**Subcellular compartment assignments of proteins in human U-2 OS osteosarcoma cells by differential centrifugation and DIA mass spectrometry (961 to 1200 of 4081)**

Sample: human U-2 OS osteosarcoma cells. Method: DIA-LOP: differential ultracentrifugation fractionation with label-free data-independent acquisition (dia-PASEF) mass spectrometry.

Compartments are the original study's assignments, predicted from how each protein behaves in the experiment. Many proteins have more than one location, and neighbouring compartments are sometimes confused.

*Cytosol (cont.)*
gene,description,note
KARS1,Lysine--tRNA ligase,
KBTBD2,Kelch repeat and BTB domain-containing protein 2,
KBTBD4,Kelch repeat and BTB domain-containing protein 4,
KCTD12,BTB/POZ domain-containing protein KCTD12,annotated in UniProt as presynaptic cell membrane and postsynaptic cell membrane
KCTD21,BTB/POZ domain-containing protein KCTD21,
KCTD9,BTB/POZ domain-containing protein KCTD9,
KDM4A,Lysine-specific demethylase 4A,annotated in UniProt as nucleus
KDM5C,Lysine-specific demethylase 5C,annotated in UniProt as nucleus
KEAP1,Kelch-like ECH-associated protein 1,
KIAA1143,Uncharacterized protein KIAA1143,
KIF1A,Kinesin-like protein KIF1A,
KIFBP,KIF-binding protein,
KLHDC3,Kelch domain-containing protein 3,
KLHL11,Kelch-like protein 11,
KLHL22,Kelch-like protein 22,
KLHL42,Kelch-like protein 42,
KNTC1,Kinetochore-associated protein 1,
KPNA1,Importin subunit alpha-5,
KPNA3,Importin subunit alpha-4,
KPNA4,Importin subunit alpha-3,
KPNA6,Importin subunit alpha-7,
KPNB1,Importin subunit beta-1,
KTI12,Protein KTI12 homolog,
KYAT1,Kynurenine--oxoglutarate transaminase 1,
L3HYPDH,Trans-3-hydroxy-L-proline dehydratase,
LACTB2,Endoribonuclease LACTB2,annotated in UniProt as mitochondrion
LAGE3,EKC/KEOPS complex subunit LAGE3,
LAP3,Cytosol aminopeptidase,
LARS1,"Leucine--tRNA ligase, cytoplasmic",
LBH,Protein LBH,
LCMT1,Leucine carboxyl methyltransferase 1,
LDHA,L-lactate dehydrogenase A chain,
LDHB,L-lactate dehydrogenase B chain,
LEO1,RNA polymerase-associated protein LEO1,annotated in UniProt as nucleus
LGALS1,Galectin-1,
LGALSL,Galectin-related protein,
LHPP,Phospholysine phosphohistidine inorganic pyrophosphate phosphatase,
LIG1,DNA ligase 1,annotated in UniProt as nucleus
LIMD1,LIM domain-containing protein 1,
LMCD1,LIM and cysteine-rich domains protein 1,
LPP,Lipoma-preferred partner,
LRBA,Lipopolysaccharide-responsive and beige-like anchor protein,annotated in UniProt as cell membrane and endoplasmic reticulum
LRRC14,Leucine-rich repeat-containing protein 14,
LRRC20,Leucine-rich repeat-containing protein 20,
LRRFIP2,Leucine-rich repeat flightless-interacting protein 2,
LRSAM1,E3 ubiquitin-protein ligase LRSAM1,
LTA4H,Leukotriene A-4 hydrolase,
LYPLA1,Acyl-protein thioesterase 1,
LYPLA2,Acyl-protein thioesterase 2,
LYSMD2,LysM and putative peptidoglycan-binding domain-containing protein 2,
LZIC,Protein LZIC,
LZTFL1,Leucine zipper transcription factor-like protein 1,
LZTR1,Leucine-zipper-like transcriptional regulator 1,annotated in UniProt as endomembrane system and recycling endosome
MAD2L1,Mitotic spindle assembly checkpoint protein MAD2A,
MAEA,E3 ubiquitin-protein transferase MAEA,
MAGEA4,Melanoma-associated antigen 4,
MAGEC1,Melanoma-associated antigen C1,
MALT1,Mucosa-associated lymphoid tissue lymphoma translocation protein 1,
MAN2C1,Alpha-mannosidase 2C1,
MAP2K1,Dual specificity mitogen-activated protein kinase kinase 1,
MAP2K2,Dual specificity mitogen-activated protein kinase kinase 2,
MAP2K4,Dual specificity mitogen-activated protein kinase kinase 4,
MAP3K2,Mitogen-activated protein kinase kinase kinase 2,
MAPK14,Mitogen-activated protein kinase 14,
MAPK3,Mitogen-activated protein kinase 3,
MAPK8,Mitogen-activated protein kinase 8,
MAPK9,Mitogen-activated protein kinase 9,
MAPKAPK3,MAP kinase-activated protein kinase 3,
MAPRE2,Microtubule-associated protein RP/EB family member 2,
MARS1,"Methionine--tRNA ligase, cytoplasmic",
MASTL,Serine/threonine-protein kinase greatwall,
MAT2A,S-adenosylmethionine synthase isoform type-2,
MAT2B,Methionine adenosyltransferase 2 subunit beta,
MCM2,DNA replication licensing factor MCM2,annotated in UniProt as nucleus and chromosome
MCM4,DNA replication licensing factor MCM4,annotated in UniProt as nucleus and chromosome
MCM6,DNA replication licensing factor MCM6,annotated in UniProt as nucleus and chromosome
MCM7,DNA replication licensing factor MCM7,annotated in UniProt as nucleus and chromosome
MCMBP,Mini-chromosome maintenance complex-binding protein,annotated in UniProt as nucleus
MDH1,"Malate dehydrogenase, cytoplasmic",
MEA1,Male-enhanced antigen 1,
MEMO1,Protein MEMO1,
METTL1,tRNA (guanine-N(7)-)-methyltransferase,annotated in UniProt as nucleus
METTL26,Methyltransferase-like 26,
MICAL3,[F-actin]-monooxygenase MICAL3,
MIF,Macrophage migration inhibitory factor,
MINDY3,Ubiquitin carboxyl-terminal hydrolase MINDY-3,annotated in UniProt as nucleus
MKLN1,Muskelin,
MLF2,Myeloid leukemia factor 2,
MMS19,MMS19 nucleotide excision repair protein homolog,
MOB1B,MOB kinase activator 1B,
MOB3A,MOB kinase activator 3A,
MOCS3,Adenylyltransferase and sulfurtransferase MOCS3,
MON2,Protein MON2 homolog,annotated in UniProt as early endosome membrane
MPI,Mannose-6-phosphate isomerase,
MRI1,Methylthioribose-1-phosphate isomerase,
MSRA,Mitochondrial peptide methionine sulfoxide reductase,
MSTO1,Protein misato homolog 1,
MT2A,Metallothionein-2,
MTAP,S-methyl-5'-thioadenosine phosphorylase,
MTMR14,"Phosphatidylinositol-3,5-bisphosphate 3-phosphatase MTMR14",
MTMR3,"Phosphatidylinositol-3,5-bisphosphate 3-phosphatase MTMR3",
MTPN,Myotrophin,
MTR,Methionine synthase,
MTRR,Methionine synthase reductase,
MVD,Diphosphomevalonate decarboxylase,
MYG1,MYG1 exonuclease,annotated in UniProt as nucleus and nucleoplasm
MYH14,Myosin-14,
MYH9,Myosin-9,
MYL6,Myosin light polypeptide 6,
MYL9,Myosin regulatory light polypeptide 9,
MYO6,Unconventional myosin-VI,
N4BP1,NEDD4-binding protein 1,
NAA80,N-alpha-acetyltransferase 80,
NAB2,NGFI-A-binding protein 2,annotated in UniProt as nucleus
NACA,"Nascent polypeptide-associated complex subunit alpha, muscle-specific form",
NAE1,NEDD8-activating enzyme E1 regulatory subunit,annotated in UniProt as cell membrane
NAGK,N-acetyl-D-glucosamine kinase,
NAMPT,Nicotinamide phosphoribosyltransferase,
NANP,N-acylneuraminate-9-phosphatase,
NANS,N-acetylneuraminate-9-phosphate synthase,
NAP1L1,Nucleosome assembly protein 1-like 1,
NAP1L4,Nucleosome assembly protein 1-like 4,
NARS1,"Asparagine--tRNA ligase, cytoplasmic",
NASP,Nuclear autoantigenic sperm protein,
NAXE,NAD(P)H-hydrate epimerase,annotated in UniProt as mitochondrion and secreted
NCDN,Neurochondrin,
NCS1,Neuronal calcium sensor 1,
NDRG1,Protein NDRG1,
NDRG2,Protein NDRG2,
NDRG3,Protein NDRG3,
NEDD4,E3 ubiquitin-protein ligase NEDD4,
NEDD4L,E3 ubiquitin-protein ligase NEDD4-like,
NEK9,Serine/threonine-protein kinase Nek9,
NES,Nestin,
NFAT5,Nuclear factor of activated T-cells 5,
NFATC4,"Nuclear factor of activated T-cells, cytoplasmic 4",
NFKB1,Nuclear factor NF-kappa-B p105 subunit,
NFKB2,Nuclear factor NF-kappa-B p100 subunit,
NFKBIB,NF-kappa-B inhibitor beta,
NHLRC2,NHL repeat-containing protein 2,
NIBAN2,Protein Niban 2,
NIF3L1,NIF3-like protein 1,
NIT1,Deaminated glutathione amidase,
NIT2,Omega-amidase NIT2,
NME1,Nucleoside diphosphate kinase A,
NME7,Nucleoside diphosphate kinase homolog 7,
NNMT,Nicotinamide N-methyltransferase,
NOLC1,Nucleolar and coiled-body phosphoprotein 1,
NPEPPS,Puromycin-sensitive aminopeptidase,
NQO1,NAD(P)H dehydrogenase [quinone] 1,
NR2C2AP,Nuclear receptor 2C2-associated protein,annotated in UniProt as nucleus
NR3C1,Glucocorticoid receptor,
NRBP1,Nuclear receptor-binding protein,
NRBP2,Nuclear receptor-binding protein 2,
NRDC,Nardilysin,annotated in UniProt as mitochondrion and cell projection
NRGN,Neurogranin,
NSFL1C,NSFL1 cofactor p47,
NSUN2,RNA cytosine C(5)-methyltransferase NSUN2,
NT5C,"5'(3')-deoxyribonucleotidase, cytosolic type",
NT5C2,Cytosolic purine 5'-nucleotidase,
NT5DC1,5'-nucleotidase domain-containing protein 1,
NTAN1,Protein N-terminal asparagine amidohydrolase,
NTAQ1,Protein N-terminal glutamine amidohydrolase,
NTMT1,N-terminal Xaa-Pro-Lys N-methyltransferase 1,annotated in UniProt as nucleus
NUBP1,Cytosolic Fe-S cluster assembly factor NUBP1,
NUBP2,Cytosolic Fe-S cluster assembly factor NUBP2,
NUCKS1,Nuclear ubiquitous casein and cyclin-dependent kinase substrate 1,annotated in UniProt as nucleus and chromosome
NUDC,Nuclear migration protein nudC,
NUDCD1,NudC domain-containing protein 1,
NUDCD2,NudC domain-containing protein 2,
NUDCD3,NudC domain-containing protein 3,
NUDT1,Oxidized purine nucleoside triphosphate hydrolase,
NUDT10,Diphosphoinositol polyphosphate phosphohydrolase 3-alpha,
NUDT2,Bis(5'-nucleosyl)-tetraphosphatase [asymmetrical],
NUDT3,Diphosphoinositol polyphosphate phosphohydrolase 1,
NUDT4,Diphosphoinositol polyphosphate phosphohydrolase 2,
NUDT5,ADP-sugar pyrophosphatase,annotated in UniProt as nucleus
NUDT9,"ADP-ribose pyrophosphatase, mitochondrial",annotated in UniProt as mitochondrion
NUP37,Nucleoporin Nup37,annotated in UniProt as chromosome and centromere
NUP43,Nucleoporin Nup43,annotated in UniProt as chromosome and centromere
NUP50,Nuclear pore complex protein Nup50,annotated in UniProt as nucleus and nuclear pore complex
NUP85,Nuclear pore complex protein Nup85,
NUTF2,Nuclear transport factor 2,
NXN,Nucleoredoxin,
OGA,Protein O-GlcNAcase,
OGFOD1,Prolyl 3-hydroxylase OGFOD1,
OGFR,Opioid growth factor receptor,
OIP5,Protein Mis18-beta,annotated in UniProt as nucleus and chromosome
OLA1,Obg-like ATPase 1,
OPLAH,5-oxoprolinase,
OPTN,Optineurin,
OSBPL2,Oxysterol-binding protein-related protein 2,
OSGEP,tRNA N6-adenosine threonylcarbamoyltransferase,
OSTF1,Osteoclast-stimulating factor 1,
OTUB1,Ubiquitin thioesterase OTUB1,
OTUD5,OTU domain-containing protein 5,annotated in UniProt as nucleus
OTULIN,Ubiquitin thioesterase otulin,
OXR1,Oxidation resistance protein 1,annotated in UniProt as mitochondrion
PAAF1,Proteasomal ATPase-associated factor 1,
PAF1,RNA polymerase II-associated factor 1 homolog,annotated in UniProt as nucleus
PAFAH1B2,Platelet-activating factor acetylhydrolase IB subunit alpha2,
PAFAH1B3,Platelet-activating factor acetylhydrolase IB subunit alpha1,
PAGR1,PAXIP1-associated glutamate-rich protein 1,annotated in UniProt as nucleus
PAICS,Bifunctional phosphoribosylaminoimidazole carboxylase/phosphoribosylaminoimidazole succinocarboxamide synthetase,
PAK2,Serine/threonine-protein kinase PAK 2,
PALD1,Paladin,
PANK2,"Pantothenate kinase 2, mitochondrial",
PANK3,Pantothenate kinase 3,
PAPOLA,Poly(A) polymerase alpha,
PAPSS1,Bifunctional 3'-phosphoadenosine 5'-phosphosulfate synthase 1,
PARK7,Parkinson disease protein 7,
PARP10,Protein mono-ADP-ribosyltransferase PARP10,
PAXX,Protein PAXX,
PBDC1,Protein PBDC1,
PBK,Lymphokine-activated killer T-cell-originated protein kinase,
PCBD1,Pterin-4-alpha-carbinolamine dehydratase,
PCMT1,Protein-L-isoaspartate(D-aspartate) O-methyltransferase,
PCNA,Proliferating cell nuclear antigen,annotated in UniProt as nucleus
PCYT2,Ethanolamine-phosphate cytidylyltransferase,
PDCD2L,Programmed cell death protein 2-like,
PDCD6,Programmed cell death protein 6,
PDCD6IP,Programmed cell death 6-interacting protein,
PDE2A,"cGMP-dependent 3',5'-cyclic phosphodiesterase",
PDE6D,"Retinal rod rhodopsin-sensitive cGMP 3',5'-cyclic phosphodiesterase subunit delta",
PDLIM1,PDZ and LIM domain protein 1,
PDLIM3,PDZ and LIM domain protein 3,
PDXDC1,Pyridoxal-dependent decarboxylase domain-containing protein 1,
PDXK,Pyridoxal kinase,
PDXP,Chronophin,
PEA15,Astrocytic phosphoprotein PEA-15,
PEBP1,Phosphatidylethanolamine-binding protein 1,
PEF1,Peflin,
PEPD,Xaa-Pro dipeptidase,
PEX5,Peroxisomal targeting signal 1 receptor,
PFAS,Phosphoribosylformylglycinamidine synthase,
PFDN1,Prefoldin subunit 1,
PFDN2,Prefoldin subunit 2,
PFDN4,Prefoldin subunit 4,
PFDN5,Prefoldin subunit 5,
PFDN6,Prefoldin subunit 6,